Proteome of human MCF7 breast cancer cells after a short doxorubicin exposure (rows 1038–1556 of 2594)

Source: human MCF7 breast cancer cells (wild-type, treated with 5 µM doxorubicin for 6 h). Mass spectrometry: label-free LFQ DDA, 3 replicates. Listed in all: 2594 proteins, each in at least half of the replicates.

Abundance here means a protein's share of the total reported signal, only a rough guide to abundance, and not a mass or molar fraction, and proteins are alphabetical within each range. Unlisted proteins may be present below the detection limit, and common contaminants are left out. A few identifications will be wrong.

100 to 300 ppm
- AKR1C2 Aldo-keto reductase family 1 member C2
- BPNT1 3'(2'),5'-bisphosphate nucleotidase 1
- CAST Calpastatin
- CORO1A Coronin-1A
- GPS1 COP9 signalosome complex subunit 1
- L1RE1 LINE-1 retrotransposable element ORF1 protein
- LRPAP1 Alpha-2-macroglobulin receptor-associated protein
- PRKCD Protein kinase C delta type
- PRKCI Protein kinase C iota type
- SNRPB2 U2 small nuclear ribonucleoprotein B''
- SRSF6 Serine/arginine-rich splicing factor 6

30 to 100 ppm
- AACS Acetoacetyl-CoA synthetase
- ABCF2 ATP-binding cassette sub-family F member 2
- ACAA1 3-ketoacyl-CoA thiolase, peroxisomal
- ACAA2 3-ketoacyl-CoA thiolase, mitochondrial
- ACBD3 Golgi resident protein GCP60
- ACO1 Cytoplasmic aconitate hydratase
- ACOT1 Acyl-coenzyme A thioesterase 1
- ADK Adenosine kinase
- ADNP Activity-dependent neuroprotector homeobox protein
- ADRM1 Proteasomal ubiquitin receptor ADRM1
- ADSS2 Adenylosuccinate synthetase isozyme 2
- AK3 GTP:AMP phosphotransferase AK3, mitochondrial
- AKR1A1 Aldo-keto reductase family 1 member A1
- AKR7A2 Aflatoxin B1 aldehyde reductase member 2
- AKT1 RAC-alpha serine/threonine-protein kinase
- ALDH16A1 Aldehyde dehydrogenase family 16 member A1
- ALDH4A1 Delta-1-pyrroline-5-carboxylate dehydrogenase, mitochondrial
- ALDH5A1 Succinate-semialdehyde dehydrogenase, mitochondrial
- ALDH6A1 Methylmalonate-semialdehyde/malonate-semialdehyde dehydrogenase [acylating], mitochondrial
- ANK3 Ankyrin-3
- AP1S1 AP-1 complex subunit sigma-1A
- AP3B1 AP-3 complex subunit beta-1
- AP3D1 AP-3 complex subunit delta-1
- APEH Acylamino-acid-releasing enzyme
- API5 Apoptosis inhibitor 5
- ARF5 ADP-ribosylation factor 5
- ARF6 ADP-ribosylation factor 6
- ARFGAP1 ADP-ribosylation factor GTPase-activating protein 1
- ARFGAP2 ADP-ribosylation factor GTPase-activating protein 2
- ARFIP1 Arfaptin-1
- ARL1 ADP-ribosylation factor-like protein 1
- ARL3 ADP-ribosylation factor-like protein 3
- ARL8A ADP-ribosylation factor-like protein 8A
- ARPC1A Actin-related protein 2/3 complex subunit 1A
- ARPC5 Actin-related protein 2/3 complex subunit 5
- ARPC5L Actin-related protein 2/3 complex subunit 5-like protein
- ASF1B Histone chaperone ASF1B
- ATAD2 ATPase family AAA domain-containing protein 2
- ATG3 Ubiquitin-like-conjugating enzyme ATG3
- ATOX1 Copper transport protein ATOX1
- ATP13A1 Endoplasmic reticulum transmembrane helix translocase
- ATP5IF1 ATPase inhibitor, mitochondrial
- ATP5PB ATP synthase peripheral stalk subunit b, mitochondrial
- ATP5PF ATP synthase peripheral stalk subunit F6, mitochondrial
- ATP6V1C1 V-type proton ATPase subunit C 1
- ATP6V1E1 V-type proton ATPase subunit E 1
- BAX Apoptosis regulator BAX
- BAZ1B Tyrosine-protein kinase BAZ1B
- BID BH3-interacting domain death agonist
- BOP1 Ribosome biogenesis protein BOP1
- BRIX1 Ribosome biogenesis protein BRX1 homolog
- BTF3L4 Transcription factor BTF3 homolog 4
- CA12 Carbonic anhydrase 12
- CARHSP1 Calcium-regulated heat-stable protein 1
- CARM1 Histone-arginine methyltransferase CARM1
- CARS1 Cysteine--tRNA ligase, cytoplasmic
- CBS Cystathionine beta-synthase
- CBX1 Chromobox protein homolog 1
- CC2D1A Coiled-coil and C2 domain-containing protein 1A
- CCDC6 Coiled-coil domain-containing protein 6
- CD2BP2 CD2 antigen cytoplasmic tail-binding protein 2
- CD9 CD9 antigen
- CDC42 Cell division control protein 42 homolog
- CDC5L Cell division cycle 5-like protein
- CDK5RAP3 CDK5 regulatory subunit-associated protein 3
- CERS2 Ceramide synthase 2
- CETN2 Centrin-2
- CGN Cingulin
- CHCHD3 MICOS complex subunit MIC19
- CHERP Calcium homeostasis endoplasmic reticulum protein
- CHMP1A Charged multivesicular body protein 1a
- CHMP4A Charged multivesicular body protein 4a
- CHMP4B Charged multivesicular body protein 4b
- CHMP5 Charged multivesicular body protein 5
- CLIC4 Chloride intracellular channel protein 4
- CLINT1 Clathrin interactor 1
- CLNS1A Methylosome subunit pICln
- CLPB Mitochondrial disaggregase
- CLPTM1 Putative lipid scramblase CLPTM1
- CLPX ATP-dependent clpX-like chaperone, mitochondrial
- CLTB Clathrin light chain B
- CLUH Clustered mitochondria protein homolog
- CMBL Carboxymethylenebutenolidase homolog
- CNOT1 CCR4-NOT transcription complex subunit 1
- COPG2 Coatomer subunit gamma-2
- COPS2 COP9 signalosome complex subunit 2
- COPS3 COP9 signalosome complex subunit 3
- COPS4 COP9 signalosome complex subunit 4
- COPS5 COP9 signalosome complex subunit 5
- COPS6 COP9 signalosome complex subunit 6
- COPS8 COP9 signalosome complex subunit 8
- COX7A2 Cytochrome c oxidase subunit 7A2, mitochondrial
- CPNE1 Copine-1
- CPSF7 Cleavage and polyadenylation specificity factor subunit 7
- CRK Adapter molecule crk
- CRKL Crk-like protein
- CSNK2B Casein kinase II subunit beta
- CTBP1 C-terminal-binding protein 1
- CTCF Transcriptional repressor CTCF
- CTPS2 CTP synthase 2
- CUL3 Cullin-3
- CUL4B Cullin-4B
- CYB5A Cytochrome b5
- CYRIB CYFIP-related Rac1 interactor B
- DAP3 Small ribosomal subunit protein mS29
- DCTN3 Dynactin subunit 3
- DDX18 ATP-dependent RNA helicase DDX18
- DDX27 Probable ATP-dependent RNA helicase DDX27
- DDX39A ATP-dependent RNA helicase DDX39A
- DENR Density-regulated protein
- DHFR Dihydrofolate reductase
- DHRS4/DHRS4L1 Dehydrogenase/reductase SDR family member 4
- DHX16 Pre-mRNA-splicing factor ATP-dependent RNA helicase DHX16
- DIABLO Diablo IAP-binding mitochondrial protein
- DIDO1 Death-inducer obliterator 1
- DKC1 H/ACA ribonucleoprotein complex subunit DKC1
- DLAT Dihydrolipoyllysine-residue acetyltransferase component of pyruvate dehydrogenase complex, mitochondrial
- DNAAF5 Dynein axonemal assembly factor 5
- DNAJA2 DnaJ homolog subfamily A member 2
- DNAJB1 DnaJ homolog subfamily B member 1
- DNAJB11 DnaJ homolog subfamily B member 11
- DNAJC7 DnaJ homolog subfamily C member 7
- DNAJC8 DnaJ homolog subfamily C member 8
- DNAJC9 DnaJ homolog subfamily C member 9
- DPM1 Dolichol-phosphate mannosyltransferase subunit 1
- DRG1 Developmentally-regulated GTP-binding protein 1
- DYNC1LI1 Cytoplasmic dynein 1 light intermediate chain 1
- DYNLRB1 Dynein light chain roadblock-type 1
- ECI1 Enoyl-CoA delta isomerase 1, mitochondrial
- EEA1 Early endosome antigen 1
- EHD4 EH domain-containing protein 4
- EIF1 Eukaryotic translation initiation factor 1
- EIF3H Eukaryotic translation initiation factor 3 subunit H
- EIF3K Eukaryotic translation initiation factor 3 subunit K
- EIF3M Eukaryotic translation initiation factor 3 subunit M
- EIF4E Eukaryotic translation initiation factor 4E
- ELAC2 Zinc phosphodiesterase ELAC protein 2
- ELP1 Elongator complex protein 1
- EMC1 ER membrane protein complex subunit 1
- EMC2 ER membrane protein complex subunit 2
- EPB41L5 Band 4.1-like protein 5
- EPCAM Epithelial cell adhesion molecule
- EPS15L1 Epidermal growth factor receptor substrate 15-like 1
- ERLIN2 Erlin-2
- ESPL1 Separin
- ESRP1 Epithelial splicing regulatory protein 1
- EVL Ena/VASP-like protein
- FABP5 Fatty acid-binding protein 5
- FAM50A Protein FAM50A
- FAM83B Protein FAM83B
- FAM83H Protein FAM83H
- FAM98B Protein FAM98B
- FDXR NADPH:adrenodoxin oxidoreductase, mitochondrial
- FKBP8 Peptidyl-prolyl cis-trans isomerase FKBP8
- FLII Protein flightless-1 homolog
- G3BP2 Ras GTPase-activating protein-binding protein 2
- GAK Cyclin-G-associated kinase
- GAN Gigaxonin
- GAPVD1 GTPase-activating protein and VPS9 domain-containing protein 1
- GATAD2A Transcriptional repressor p66-alpha
- GATD3 Glutamine amidotransferase-like class 1 domain-containing protein 3, mitochondrial
- GBA1 Lysosomal acid glucosylceramidase
- GCA Grancalcin
- GCSH Glycine cleavage system H protein, mitochondrial
- GET4 Golgi to ER traffic protein 4 homolog
- GFUS GDP-L-fucose synthase
- GIGYF2 GRB10-interacting GYF protein 2
- GIPC1 PDZ domain-containing protein GIPC1
- GLA Alpha-galactosidase A
- GLB1 Beta-galactosidase
- GNAI2 Guanine nucleotide-binding protein G(i) subunit alpha-2
- GNL1 Guanine nucleotide-binding protein-like 1
- GNS N-acetylglucosamine-6-sulfatase
- GOLPH3 Golgi phosphoprotein 3
- GORASP2 Golgi reassembly-stacking protein 2
- GPD1L Glycerol-3-phosphate dehydrogenase 1-like protein
- GRK2 Beta-adrenergic receptor kinase 1
- GRWD1 Glutamate-rich WD repeat-containing protein 1
- GSS Glutathione synthetase
- HAT1 Histone acetyltransferase type B catalytic subunit
- HDAC2 Histone deacetylase 2
- HDHD5 Haloacid dehalogenase-like hydrolase domain-containing 5
- HEATR1 HEAT repeat-containing protein 1
- HEBP1 Heme-binding protein 1
- HEBP2 Heme-binding protein 2
- HEXA Beta-hexosaminidase subunit alpha
- HGS Hepatocyte growth factor-regulated tyrosine kinase substrate
- HINT2 Adenosine 5'-monophosphoramidase HINT2
- HMGA1 High mobility group protein HMG-I/HMG-Y
- HMGCS1 Hydroxymethylglutaryl-CoA synthase, cytoplasmic
- HSBP1 Heat shock factor-binding protein 1
- HSDL2 Hydroxysteroid dehydrogenase-like protein 2
- HSPA4L Heat shock 70 kDa protein 4L
- HSPBP1 Hsp70-binding protein 1
- HTATSF1 17S U2 SnRNP complex component HTATSF1
- IDH3B Isocitrate dehydrogenase [NAD] subunit beta, mitochondrial
- IK Protein Red
- ILVBL 2-hydroxyacyl-CoA lyase 2
- INF2 Inverted formin-2
- INPP4B Inositol polyphosphate 4-phosphatase type II
- INPPL1 Phosphatidylinositol 3,4,5-trisphosphate 5-phosphatase 2
- IPO9 Importin-9
- ISG15 Ubiquitin-like protein ISG15
- ISOC2 Isochorismatase domain-containing protein 2
- IST1 IST1 homolog
- ITGB1 Integrin beta-1
- ITPK1 Inositol-tetrakisphosphate 1-kinase
- IVD Isovaleryl-CoA dehydrogenase, mitochondrial
- KDM3B Lysine-specific demethylase 3B
- KLC2 Kinesin light chain 2
- KPNA6 Importin subunit alpha-7
- L2HGDH L-2-hydroxyglutarate dehydrogenase, mitochondrial
- LACTB Serine beta-lactamase-like protein LACTB, mitochondrial
- LAD1 Ladinin-1
- LAMP1 Lysosome-associated membrane glycoprotein 1
- LANCL1 Glutathione S-transferase LANCL1
- LETM1 Mitochondrial proton/calcium exchanger protein
- LIG1 DNA ligase 1
- LRRFIP1 Leucine-rich repeat flightless-interacting protein 1
- LSM14B Protein LSM14 homolog B
- LSM3 U6 snRNA-associated Sm-like protein LSm3
- LSM4 U6 snRNA-associated Sm-like protein LSm4
- LSM7 U6 snRNA-associated Sm-like protein LSm7
- LSM8 U6 snRNA-associated Sm-like protein LSm8
- LSS Lanosterol synthase
- LYPLA1 Acyl-protein thioesterase 1
- MACROD1 ADP-ribose glycohydrolase MACROD1
- MANF Mesencephalic astrocyte-derived neurotrophic factor
- MAPK1 Mitogen-activated protein kinase 1
- MARCKSL1 MARCKS-related protein
- MAVS Mitochondrial antiviral-signaling protein
- MESD LRP chaperone MESD
- METAP1 Methionine aminopeptidase 1
- METAP2 Methionine aminopeptidase 2
- MGMT Methylated-DNA--protein-cysteine methyltransferase
- MGST1 Microsomal glutathione S-transferase 1
- MLEC Malectin
- MMS19 MMS19 nucleotide excision repair protein homolog
- MOB1A/MOB1B MOB kinase activator 1A
- MOGS Mannosyl-oligosaccharide glucosidase
- MOV10 Helicase MOV-10
- MRPL13 Large ribosomal subunit protein uL13m
- MRPS22 Small ribosomal subunit protein mS22
- MRPS7 Small ribosomal subunit protein uS7m
- MSH6 DNA mismatch repair protein Msh6
- MT-CO2 Cytochrome c oxidase subunit 2
- MTDH Protein LYRIC
- MTHFD1L Monofunctional C1-tetrahydrofolate synthase, mitochondrial
- MTHFD2 Bifunctional methylenetetrahydrofolate dehydrogenase/cyclohydrolase, mitochondrial
- MTREX Exosome RNA helicase MTR4
- MVD Diphosphomevalonate decarboxylase
- MVK Mevalonate kinase
- MYBBP1A Myb-binding protein 1A
- MYCBP c-Myc-binding protein
- MYDGF Myeloid-derived growth factor
- MYG1 MYG1 exonuclease
- NAA10 N-alpha-acetyltransferase 10
- NAA50 N-alpha-acetyltransferase 50
- NAGK N-acetyl-D-glucosamine kinase
- NAP1L4 Nucleosome assembly protein 1-like 4
- NAT10 RNA cytidine acetyltransferase
- NAXE NAD(P)H-hydrate epimerase
- NCKAP1 Nck-associated protein 1
- NDUFA10 NADH dehydrogenase [ubiquinone] 1 alpha subcomplex subunit 10, mitochondrial
- NDUFA4 Cytochrome c oxidase subunit NDUFA4
- NDUFA8 NADH dehydrogenase [ubiquinone] 1 alpha subcomplex subunit 8
- NDUFA9 NADH dehydrogenase [ubiquinone] 1 alpha subcomplex subunit 9, mitochondrial
- NDUFB10 NADH dehydrogenase [ubiquinone] 1 beta subcomplex subunit 10
- NDUFS2 NADH dehydrogenase [ubiquinone] iron-sulfur protein 2, mitochondrial
- NDUFS3 NADH dehydrogenase [ubiquinone] iron-sulfur protein 3, mitochondrial
- NDUFV1 NADH dehydrogenase [ubiquinone] flavoprotein 1, mitochondrial
- NDUFV2 NADH dehydrogenase [ubiquinone] flavoprotein 2, mitochondrial
- NELFB Negative elongation factor B
- NIT2 Omega-amidase NIT2
- NLN Neurolysin, mitochondrial
- NMT1 Glycylpeptide N-tetradecanoyltransferase 1
- NNT NAD(P) transhydrogenase, mitochondrial
- NOLC1 Nucleolar and coiled-body phosphoprotein 1
- NPLOC4 Nuclear protein localization protein 4 homolog
- NR2F2/NR2F1 COUP transcription factor 2
- NRBP1 Nuclear receptor-binding protein
- NSDHL Sterol-4-alpha-carboxylate 3-dehydrogenase, decarboxylating
- NSFL1C NSFL1 cofactor p47
- NT5DC1 5'-nucleotidase domain-containing protein 1
- NTMT1 N-terminal Xaa-Pro-Lys N-methyltransferase 1
- NUBP1 Cytosolic Fe-S cluster assembly factor NUBP1
- NUBP2 Cytosolic Fe-S cluster assembly factor NUBP2
- NUCB1 Nucleobindin-1
- NUCB2 Nucleobindin-2
- NUCKS1 Nuclear ubiquitous casein and cyclin-dependent kinase substrate 1
- NUDCD1 NudC domain-containing protein 1
- NUDCD2 NudC domain-containing protein 2
- NUDT1 Oxidized purine nucleoside triphosphate hydrolase
- NUP214 Nuclear pore complex protein Nup214
- NUP88 Nuclear pore complex protein Nup88
- OGT UDP-N-acetylglucosamine--peptide N-acetylglucosaminyltransferase 110 kDa subunit
- OXSR1 Serine/threonine-protein kinase OSR1
- PACSIN3 Protein kinase C and casein kinase substrate in neurons protein 3
- PAFAH1B2 Platelet-activating factor acetylhydrolase IB subunit alpha2
- PAIP1 Polyadenylate-binding protein-interacting protein 1
- PAK4 Serine/threonine-protein kinase PAK 4
- PAPOLA Poly(A) polymerase alpha
- PARD6B Partitioning defective 6 homolog beta
- PAWR PRKC apoptosis WT1 regulator protein
- PBDC1 Protein PBDC1
- PBK Lymphokine-activated killer T-cell-originated protein kinase
- PCNP PEST proteolytic signal-containing nuclear protein
- PCYT1A Choline-phosphate cytidylyltransferase A
- PDCD10 Programmed cell death protein 10
- PDCD5 Programmed cell death protein 5
- PDHA1 Pyruvate dehydrogenase E1 component subunit alpha, somatic form, mitochondrial
- PDLIM7 PDZ and LIM domain protein 7
- PDS5A Sister chromatid cohesion protein PDS5 homolog A
- PDXK Pyridoxal kinase
- PEA15 Astrocytic phosphoprotein PEA-15
- PELP1 Proline-, glutamic acid- and leucine-rich protein 1
- PES1 Pescadillo homolog
- PFAS Phosphoribosylformylglycinamidine synthase
- PFDN4 Prefoldin subunit 4
- PFDN6 Prefoldin subunit 6
- PFKM ATP-dependent 6-phosphofructokinase, muscle type
- PGM3 Phosphoacetylglucosamine mutase
- PGRMC1 Membrane-associated progesterone receptor component 1
- PITPNB Phosphatidylinositol transfer protein beta isoform
- PKP3 Plakophilin-3
- PLAA Phospholipase A-2-activating protein
- PLS1 Plastin-1
- PMPCA Mitochondrial-processing peptidase subunit alpha
- PMVK Phosphomevalonate kinase
- PNN Pinin
- PNPO Pyridoxine-5'-phosphate oxidase
- PNPT1 Polyribonucleotide nucleotidyltransferase 1, mitochondrial
- POLR1C DNA-directed RNA polymerases I and III subunit RPAC1
- POLR2H DNA-directed RNA polymerases I, II, and III subunit RPABC3
- POP1 Ribonucleases P/MRP protein subunit POP1
- PPAT Amidophosphoribosyltransferase
- PPME1 Protein phosphatase methylesterase 1
- PPP1R12A Protein phosphatase 1 regulatory subunit 12A
- PPP1R14B Protein phosphatase 1 regulatory subunit 14B
- PPP2R5D Serine/threonine-protein phosphatase 2A 56 kDa regulatory subunit delta isoform
- PPP3CA Protein phosphatase 3 catalytic subunit alpha
- PPP5C Serine/threonine-protein phosphatase 5
- PPP6R3 Serine/threonine-protein phosphatase 6 regulatory subunit 3
- PRDX4 Peroxiredoxin-4
- PREP Prolyl endopeptidase
- PRKACA/PRKACB cAMP-dependent protein kinase catalytic subunit alpha
- PRKAG1 5'-AMP-activated protein kinase subunit gamma-1
- PRKAR2A cAMP-dependent protein kinase type II-alpha regulatory subunit
- PRMT6 Protein arginine N-methyltransferase 6
- PRPF31 U4/U6 small nuclear ribonucleoprotein Prp31
- PRPSAP2 Phosphoribosyl pyrophosphate synthase-associated protein 2
- PRRC1 Protein PRRC1
- PRRC2C Protein PRRC2C
- PSIP1 PC4 and SFRS1-interacting protein
- PSME3 Proteasome activator complex subunit 3
- PTBP3 Polypyrimidine tract-binding protein 3
- PTGES2 Prostaglandin E synthase 2
- PTRH2 Peptidyl-tRNA hydrolase 2, mitochondrial
- PURB Transcriptional regulator protein Pur-beta
- PUS7 Pseudouridylate synthase 7 homolog
- PYCR1 Pyrroline-5-carboxylate reductase 1, mitochondrial
- PYCR3 Pyrroline-5-carboxylate reductase 3
- RAB10 Ras-related protein Rab-10
- RAB13 Ras-related protein Rab-13
- RAB1A Ras-related protein Rab-1A
- RAB3D Ras-related protein Rab-3D
- RABGAP1 Rab GTPase-activating protein 1
- RAD21 Double-strand-break repair protein rad21 homolog
- RAD23A UV excision repair protein RAD23 homolog A
- RAE1 mRNA export factor RAE1
- RALA Ras-related protein Ral-A
- RAP1GDS1 Rap1 GTPase-GDP dissociation stimulator 1
- RBM12 RNA-binding protein 12
- RBM47 RNA-binding protein 47
- RBX1 E3 ubiquitin-protein ligase RBX1
- RCN2 Reticulocalbin-2
- RCOR1 REST corepressor 1
- RHOC Rho-related GTP-binding protein RhoC
- RIDA 2-iminobutanoate/2-iminopropanoate deaminase
- RMDN1 Regulator of microtubule dynamics protein 1
- RNPS1 RNA-binding protein with serine-rich domain 1
- RO60 RNA-binding protein RO60
- RPA2 Replication protein A 32 kDa subunit
- RPA3 Replication protein A 14 kDa subunit
- RPL36AL/RPL36A Ribosomal protein eL42-like
- RRP12 RRP12-like protein
- RSU1 Ras suppressor protein 1
- RUFY1 RUN and FYVE domain-containing protein 1
- S100P Protein S100-P
- SAR1A Small COPII coat GTPase SAR1A
- SCAMP2 Secretory carrier-associated membrane protein 2
- SCAMP3 Secretory carrier-associated membrane protein 3
- SCFD1 Sec1 family domain-containing protein 1
- SCRIB Protein scribble homolog
- SCYL1 N-terminal kinase-like protein
- SEC23B Protein transport protein Sec23B
- SEPTIN11 Septin-11
- SEPTIN8 Septin-8
- SERPINB1 Leukocyte elastase inhibitor
- SF3A2 Splicing factor 3A subunit 2
- SF3B5 Splicing factor 3B subunit 5
- SGTA Small glutamine-rich tetratricopeptide repeat-containing protein alpha
- SH3BGRL3 SH3 domain-binding glutamic acid-rich-like protein 3
- SHTN1 Shootin-1
- SKIC8 Superkiller complex protein 8
- SLC1A5 Neutral amino acid transporter B(0)
- SLC25A10 Mitochondrial dicarboxylate carrier
- SLC25A11 Mitochondrial 2-oxoglutarate/malate carrier protein
- SLC25A13 Electrogenic aspartate/glutamate antiporter SLC25A13, mitochondrial
- SLC4A1AP Kanadaptin
- SLC7A5 Large neutral amino acids transporter small subunit 1
- SMAP Small acidic protein
- SMARCA4 SWI/SNF-related matrix-associated actin-dependent regulator of chromatin subfamily A member 4
- SMARCD2 SWI/SNF-related matrix-associated actin-dependent regulator of chromatin subfamily D member 2
- SMU1 WD40 repeat-containing protein SMU1
- SNRPA U1 small nuclear ribonucleoprotein A
- SNRPC U1 small nuclear ribonucleoprotein C
- SNW1 SNW domain-containing protein 1
- SNX27 Sorting nexin-27
- SNX5 Sorting nexin-5
- SNX6 Sorting nexin-6
- SORD Sorbitol dehydrogenase
- SPTBN2 Spectrin beta chain, non-erythrocytic 2
- SPTLC1 Serine palmitoyltransferase 1
- SRPRB Signal recognition particle receptor subunit beta
- SRSF10 Serine/arginine-rich splicing factor 10
- SSR4 Translocon-associated protein subunit delta
- STAG2 Cohesin subunit SA-2
- STAM Signal transducing adapter molecule 1
- STK26 Serine/threonine-protein kinase 26
- STRBP Spermatid perinuclear RNA-binding protein
- STT3A Dolichyl-diphosphooligosaccharide--protein glycosyltransferase subunit STT3A
- STUB1 E3 ubiquitin-protein ligase CHIP
- STXBP2 Syntaxin-binding protein 2
- STXBP3 Syntaxin-binding protein 3
- SUCLA2 Succinate--CoA ligase [ADP-forming] subunit beta, mitochondrial
- SUCLG1 Succinate--CoA ligase [ADP/GDP-forming] subunit alpha, mitochondrial
- SUGT1 Protein SGT1 homolog
- SULT1A1/SULT1A2 Sulfotransferase 1A1
- SUMO1/SUMO1P1 Small ubiquitin-related modifier 1
- SURF4 Surfeit locus protein 4
- TAF15 TATA-binding protein-associated factor 2N
- TATDN1 Deoxyribonuclease TATDN1
- TBCB Tubulin-folding cofactor B
- TBRG4 FAST kinase domain-containing protein 4
- TCEA1 Transcription elongation factor A protein 1
- TCEAL4 Transcription elongation factor A protein-like 4
- TCOF1 Treacle protein
- TECR Very-long-chain enoyl-CoA reductase
- THEM6 Protein THEM6
- THOP1 Thimet oligopeptidase
- THUMPD1 THUMP domain-containing protein 1
- TIAL1 Nucleolysin TIAR
- TIMM44 Mitochondrial import inner membrane translocase subunit TIM44
- TJP1 Tight junction protein 1
- TMED2 Transmembrane emp24 domain-containing protein 2
- TMED9 Transmembrane emp24 domain-containing protein 9
- TMEM205 Transmembrane protein 205
- TNKS1BP1 182 kDa tankyrase-1-binding protein
- TNPO2 Transportin-2
- TNPO3 Transportin-3
- TOMM22 Mitochondrial import receptor subunit TOM22 homolog
- TOMM70 Mitochondrial import receptor subunit TOM70
- TOR1A Torsin-1A
- TRA2B Transformer-2 protein homolog beta
- TRIP13 Pachytene checkpoint protein 2 homolog
- TRIP6 Thyroid receptor-interacting protein 6
- TRMT10C tRNA methyltransferase 10 homolog C
- TRMT112 Multifunctional methyltransferase subunit TRM112-like protein
- TRNT1 CCA tRNA nucleotidyltransferase 1, mitochondrial
- TSNAX Translin-associated protein X
- TST Thiosulfate sulfurtransferase
- TTLL12 Tubulin--tyrosine ligase-like protein 12
- TXNDC17 Thioredoxin domain-containing protein 17
- U2SURP U2 snRNP-associated SURP motif-containing protein
- UBA5 Ubiquitin-like modifier-activating enzyme 5
- UBA6 Ubiquitin-like modifier-activating enzyme 6
- UBE2D3 Ubiquitin-conjugating enzyme E2 D3
- UBE2O (E3-independent) E2 ubiquitin-conjugating enzyme
- UBE2Z Ubiquitin-conjugating enzyme E2 Z
- UBL4A Ubiquitin-like protein 4A
- UBR4 E3 ubiquitin-protein ligase UBR4
- UCHL5 Ubiquitin carboxyl-terminal hydrolase isozyme L5
- UFL1 E3 UFM1-protein ligase 1
- UFM1 Ubiquitin-fold modifier 1
- UQCR10 Cytochrome b-c1 complex subunit 9
- UQCRFS1/UQCRFS1P1 Cytochrome b-c1 complex subunit Rieske, mitochondrial
- UQCRH Cytochrome b-c1 complex subunit 6, mitochondrial
- UQCRQ Cytochrome b-c1 complex subunit 8
- USO1 General vesicular transport factor p115
- USP15 Ubiquitin carboxyl-terminal hydrolase 15
- USP32 Ubiquitin carboxyl-terminal hydrolase 32
- USP39 Ubiquitin carboxyl-terminal hydrolase 39
- USP8 Ubiquitin carboxyl-terminal hydrolase 8
- VAMP8 Vesicle-associated membrane protein 8
- VASP Vasodilator-stimulated phosphoprotein
- VDAC3 Non-selective voltage-gated ion channel VDAC3
- VPS26A Vacuolar protein sorting-associated protein 26A
- WBP11 WW domain-binding protein 11
- WDR12 Ribosome biogenesis protein WDR12
- WDR5 WD repeat-containing protein 5
- WDR77 Methylosome protein WDR77
- YKT6 Synaptobrevin homolog YKT6
- YLPM1 YLP motif-containing protein 1
- ZC3H15 Zinc finger CCCH domain-containing protein 15
- ZC3HAV1 Zinc finger CCCH-type antiviral protein 1
- ZFR Zinc finger RNA-binding protein
- ZYX Zyxin